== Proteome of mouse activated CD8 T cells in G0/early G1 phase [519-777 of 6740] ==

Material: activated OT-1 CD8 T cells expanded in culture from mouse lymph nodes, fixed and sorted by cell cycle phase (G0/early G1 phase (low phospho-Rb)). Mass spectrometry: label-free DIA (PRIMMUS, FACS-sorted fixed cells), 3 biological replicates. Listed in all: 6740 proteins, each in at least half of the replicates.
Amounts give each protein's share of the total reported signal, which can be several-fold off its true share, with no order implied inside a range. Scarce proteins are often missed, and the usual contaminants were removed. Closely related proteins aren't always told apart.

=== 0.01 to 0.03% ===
Gene name,Description
Abcf1,ATP-binding cassette sub-family F member 1
Acin1,Apoptotic chromatin condensation inducer in the nucleus
Acp1,Low molecular weight phosphotyrosine protein phosphatase
Adh5,Alcohol dehydrogenase class-3
Adss2,Adenylosuccinate synthetase isozyme 2
Ahsa1,Activator of 90 kDa heat shock protein ATPase homolog 1
Aimp2,Aminoacyl tRNA synthase complex-interacting multifunctional protein 2
Ak2,"Adenylate kinase 2, mitochondrial"
Aldh18a1,Delta-1-pyrroline-5-carboxylate synthase
Anp32e,Acidic leucine-rich nuclear phosphoprotein 32 family member E
Anxa5,Annexin A5
Ap2b1,AP-2 complex subunit beta
Apobec3,DNA dC->dU-editing enzyme APOBEC-3
Arf2,ADP-ribosylation factor 2
Arf4,ADP-ribosylation factor 4
Arpc5l,Actin-related protein 2/3 complex subunit 5-like protein
Atp5f1c,"ATP synthase F(1) complex subunit gamma, mitochondrial"
Atp5f1d,"ATP synthase F(1) complex subunit delta, mitochondrial"
Atp5pb,"ATP synthase peripheral stalk subunit b, mitochondrial"
Atxn2l,Ataxin-2-like protein
Banf1,Barrier-to-autointegration factor
Bclaf1,Bcl-2-associated transcription factor 1
Bcr,Breakpoint cluster region protein
Bin2,Bridging integrator 2
Cacybp,Calcyclin-binding protein
Calm1/Calm2/Calm3,Calmodulin-1
Cand1,Cullin-associated NEDD8-dissociated protein 1
Caprin1,Caprin-1
Capza2,F-actin-capping protein subunit alpha-2
Cbfb,Core-binding factor subunit beta
Cd3g,T-cell surface glycoprotein CD3 gamma chain
Cd48,CD48 antigen
Cd8a,T-cell surface glycoprotein CD8 alpha chain
Cd8b,T-cell surface glycoprotein CD8 beta chain
Cdc37,Hsp90 co-chaperone Cdc37
Cdc42,Cell division control protein 42 homolog
Cdv3,Protein CDV3
Cndp2,Cytosolic non-specific dipeptidase
Cox7c,"Cytochrome c oxidase subunit 7C, mitochondrial"
Cpsf6,Cleavage and polyadenylation specificity factor subunit 6
Csk,Tyrosine-protein kinase CSK
Ctsd,Cathepsin D
Cyb5a,Cytochrome b5
Cyc1,"Cytochrome c1, heme protein, mitochondrial"
Cyfip2,Cytoplasmic FMR1-interacting protein 2
Dad1,Dolichyl-diphosphooligosaccharide--protein glycosyltransferase subunit DAD1
Dazap1,DAZ-associated protein 1
Dcps,m7GpppX diphosphatase
Dctn2,Dynactin subunit 2
Ddb1,DNA damage-binding protein 1
Ddx1,ATP-dependent RNA helicase DDX1
Ddx6,Probable ATP-dependent RNA helicase DDX6
Dglucy,"D-glutamate cyclase, mitochondrial"
Dhfr,Dihydrofolate reductase
Dhx15,ATP-dependent RNA helicase DHX15
Dhx33,ATP-dependent RNA helicase DHX33
Dkc1,H/ACA ribonucleoprotein complex subunit DKC1
Dld,"Dihydrolipoyl dehydrogenase, mitochondrial"
Dnaja1,DnaJ homolog subfamily A member 1
Dnaja2,DnaJ homolog subfamily A member 2
Dnajc8,DnaJ homolog subfamily C member 8
Dnmt1,DNA (cytosine-5)-methyltransferase 1
Dync1h1,Cytoplasmic dynein 1 heavy chain 1
Dynll1,"Dynein light chain 1, cytoplasmic"
Edf1,Endothelial differentiation-related factor 1
Eftud2,116 kDa U5 small nuclear ribonucleoprotein component
Eif1ax,"Eukaryotic translation initiation factor 1A, X-chromosomal"
Eif2a,Eukaryotic translation initiation factor 2A
Eif3f,Eukaryotic translation initiation factor 3 subunit F
Eif3i,Eukaryotic translation initiation factor 3 subunit I
Eif4g1,Eukaryotic translation initiation factor 4 gamma 1
Eif4g2,Eukaryotic translation initiation factor 4 gamma 2
Eif5,Eukaryotic translation initiation factor 5
Elob,Elongin-B
Eprs1,Bifunctional glutamate/proline--tRNA ligase
Esd,S-formylglutathione hydrolase
Etf1,Eukaryotic peptide chain release factor subunit 1
Etfb,Electron transfer flavoprotein subunit beta
Evl,Ena/VASP-like protein
Farsa,Phenylalanine--tRNA ligase alpha subunit
Farsb,Phenylalanine--tRNA ligase beta subunit
Fh,"Fumarate hydratase, mitochondrial"
Fkbp4,Peptidyl-prolyl cis-trans isomerase FKBP4
Fkbp5,Peptidyl-prolyl cis-trans isomerase FKBP5
Flnc,Filamin-C
Fxr1,RNA-binding protein FXR1
Ganab,Neutral alpha-glucosidase AB
Gar1,H/ACA ribonucleoprotein complex subunit 1
Gars1,Glycine--tRNA ligase
Gimap4,GTPase IMAP family member 4
Glipr2,Golgi-associated plant pathogenesis-related protein 1
Glud1,"Glutamate dehydrogenase 1, mitochondrial"
Gng2,Guanine nucleotide-binding protein G(I)/G(S)/G(O) subunit gamma-2
H2ac21,Histone H2A type 2-B
Hadhb,"Trifunctional enzyme subunit beta, mitochondrial"
Hcfc1,Host cell factor 1
Hdac1,Histone deacetylase 1
Hk2,Hexokinase-2
Hm13,Signal peptide peptidase
Hmga1,High mobility group protein HMG-I/HMG-Y
Hmgn2,Non-histone chromosomal protein HMG-17
Hprt1,Hypoxanthine-guanine phosphoribosyltransferase
Hyou1,Hypoxia up-regulated protein 1
Idh3a,"Isocitrate dehydrogenase [NAD] subunit alpha, mitochondrial"
Impdh2,Inosine-5'-monophosphate dehydrogenase 2
Ipo5,Importin-5
Ipo7,Importin-7
Itgal,Integrin alpha-L
Itgb2,Integrin beta-2
Kpna3,Importin subunit alpha-4
Larp1,La-related protein 1
Lars1,"Leucine--tRNA ligase, cytoplasmic"
Lasp1,LIM and SH3 domain protein 1
Lck,Proto-oncogene tyrosine-protein kinase LCK
Lcp2,Lymphocyte cytosolic protein 2
Lima1,LIM domain and actin-binding protein 1
Lmna,Prelamin-A/C
Lnpep,Leucyl-cystinyl aminopeptidase
M6pr,Cation-dependent mannose-6-phosphate receptor
Map2k1,Dual specificity mitogen-activated protein kinase kinase 1
Mapk1,Mitogen-activated protein kinase 1
Mapre1,Microtubule-associated protein RP/EB family member 1
Mars1,"Methionine--tRNA ligase, cytoplasmic"
Matr3,Matrin-3
Mki67,Proliferation marker protein Ki-67
Mta2,Metastasis-associated protein MTA2
Mtdh,Protein LYRIC
Mthfd1l,"Monofunctional C1-tetrahydrofolate synthase, mitochondrial"
Nans,N-acetylneuraminate-9-phosphate synthase
Ncbp1,Nuclear cap-binding protein subunit 1
Nherf1,Na(+)/H(+) exchange regulatory cofactor NHE-RF1
Nifk,MKI67 FHA domain-interacting nucleolar phosphoprotein
Nmt1,Glycylpeptide N-tetradecanoyltransferase 1
Nop2,28S rRNA (cytosine-C(5))-methyltransferase
Nop9,Nucleolar protein 9
Nova2,RNA-binding protein Nova-2
Npepps,Puromycin-sensitive aminopeptidase
Nudt21,Cleavage and polyadenylation specificity factor subunit 5
Nup214,Nuclear pore complex protein Nup214
Nup93,Nuclear pore complex protein Nup93
Pak2,Serine/threonine-protein kinase PAK 2
Pdha1,"Pyruvate dehydrogenase E1 component subunit alpha, somatic form, mitochondrial"
Pds5b,Sister chromatid cohesion protein PDS5 homolog B
Pebp1,Phosphatidylethanolamine-binding protein 1
Pfdn1,Prefoldin subunit 1
Pfdn2,Prefoldin subunit 2
Pfkl,"ATP-dependent 6-phosphofructokinase, liver type"
Pgls,6-phosphogluconolactonase
Phf5a,PHD finger-like domain-containing protein 5A
Pld3,5'-3' exonuclease PLD3
Plp2,Proteolipid protein 2
Ppp1ca,Serine/threonine-protein phosphatase PP1-alpha catalytic subunit
Ppp1r13b,Apoptosis-stimulating of p53 protein 1
Pqbp1,Polyglutamine-binding protein 1
Prdx2,Peroxiredoxin-2
Prkar1a,cAMP-dependent protein kinase type I-alpha regulatory subunit
Prmt5,Protein arginine N-methyltransferase 5
Prpf8,Pre-mRNA-processing-splicing factor 8
Prps2,Ribose-phosphate pyrophosphokinase 2
Psip1,PC4 and SFRS1-interacting protein
Psmb10,Proteasome subunit beta type-10
Psmb3,Proteasome subunit beta type-3
Psmb6,Proteasome subunit beta type-6
Psmb9,Proteasome subunit beta type-9
Psmc5,26S proteasome regulatory subunit 8
Psmd1,26S proteasome non-ATPase regulatory subunit 1
Psmd11,26S proteasome non-ATPase regulatory subunit 11
Psmd3,26S proteasome non-ATPase regulatory subunit 3
Psmd6,26S proteasome non-ATPase regulatory subunit 6
Psmd7,26S proteasome non-ATPase regulatory subunit 7
Ptges3,Prostaglandin E synthase 3
Ptprcap,Protein tyrosine phosphatase receptor type C-associated protein
Rab10,Ras-related protein Rab-10
Rab27a,Ras-related protein Rab-27A
Rab8a,Ras-related protein Rab-8A
Rangap1,Ran GTPase-activating protein 1
Rbbp4,Histone-binding protein RBBP4
Rbm14,RNA-binding protein 14
Rbm8a,RNA-binding protein 8A
Riox2,Ribosomal oxygenase 2
Rnf213,E3 ubiquitin-protein ligase RNF213
Rnps1,RNA-binding protein with serine-rich domain 1
Rpl22l1,Ribosomal protein eL22-like 1
Rps17,Small ribosomal subunit protein eS17
Rtcb,RNA-splicing ligase RtcB homolog
RTRAF,"RNA transcription, translation and transport factor protein"
S100a11,Protein S100-A11
Sap18,Histone deacetylase complex subunit SAP18
Sar1a,Small COPII coat GTPase SAR1A
Sarnp,SAP domain-containing ribonucleoprotein
Satb1,DNA-binding protein SATB1
Sec11a,Signal peptidase complex catalytic subunit SEC11A
Sec61b,Protein transport protein Sec61 subunit beta
Sepsecs,O-phosphoseryl-tRNA(Sec) selenium transferase
Septin1,Septin-1
Septin2,Septin-2
Septin6,Septin-6
Sf1,Splicing factor 1
Sf3a1,Splicing factor 3A subunit 1
Sf3a2,Splicing factor 3A subunit 2
Sf3a3,Splicing factor 3A subunit 3
Sf3b1,Splicing factor 3B subunit 1
Sf3b5,Splicing factor 3B subunit 5
Sf3b6,Splicing factor 3B subunit 6
Skp1,S-phase kinase-associated protein 1
Slc25a4,ADP/ATP translocase 1
Smarca5,SWI/SNF-related matrix-associated actin-dependent regulator of chromatin subfamily A member 5
Smc2,Structural maintenance of chromosomes protein 2
Smc3,Structural maintenance of chromosomes protein 3
Smu1,WD40 repeat-containing protein SMU1
Snrnp200,U5 small nuclear ribonucleoprotein 200 kDa helicase
Sp100,Nuclear autoantigen Sp-100
Spcs2,Signal peptidase complex subunit 2
Spcs3,Signal peptidase complex subunit 3
Spn,Leukosialin
Sri,Sorcin
Srrm2,Serine/arginine repetitive matrix protein 2
Srsf5,Serine/arginine-rich splicing factor 5
Ssr4,Translocon-associated protein subunit delta
Ssrp1,FACT complex subunit SSRP1
St13,Hsc70-interacting protein
Stt3a,Dolichyl-diphosphooligosaccharide--protein glycosyltransferase subunit STT3A
Sumo1,Small ubiquitin-related modifier 1
Tap1,Antigen peptide transporter 1
Tap2,Antigen peptide transporter 2
Tars1,"Threonine--tRNA ligase 1, cytoplasmic"
Tbc1d15,TBC1 domain family member 15
Tcof1,Treacle protein
Tecr,Very-long-chain enoyl-CoA reductase
Tgtp2/Tgtp1,T-cell-specific guanine nucleotide triphosphate-binding protein 2
Themis,Protein THEMIS
Thrap3,Thyroid hormone receptor-associated protein 3
Timm13,Mitochondrial import inner membrane translocase subunit Tim13
Tmed5,Transmembrane emp24 domain-containing protein 5
Tnpo1,Transportin-1
Tomm20,Mitochondrial import receptor subunit TOM20 homolog
Tufm,"Elongation factor Tu, mitochondrial"
Txnrd1,"Thioredoxin reductase 1, cytoplasmic"
U2af1,Splicing factor U2AF 35 kDa subunit
Ube2l3,Ubiquitin-conjugating enzyme E2 L3
Ube2m,NEDD8-conjugating enzyme Ubc12
Ube2v1,Ubiquitin-conjugating enzyme E2 variant 1
Ubtf,Nucleolar transcription factor 1
Upf1,Regulator of nonsense transcripts 1
Uqcrc1,"Cytochrome b-c1 complex subunit 1, mitochondrial"
Uqcrc2,"Cytochrome b-c1 complex subunit 2, mitochondrial"
Uqcrfs1,"Cytochrome b-c1 complex subunit Rieske, mitochondrial"
Uqcrq,Cytochrome b-c1 complex subunit 8
Usp5,Ubiquitin carboxyl-terminal hydrolase 5
Vapa,Vesicle-associated membrane protein-associated protein A
Vdac3,Non-selective voltage-gated ion channel VDAC3
Vps35,Vacuolar protein sorting-associated protein 35
Vps4b,Vacuolar protein sorting-associated protein 4B
Vrk1,Serine/threonine-protein kinase VRK1
Wipf1,WAS/WASL-interacting protein family member 1
Xpnpep1,Xaa-Pro aminopeptidase 1
Xpo1,Exportin-1
Ybx3,Y-box-binding protein 3
Ywhaq,14-3-3 protein theta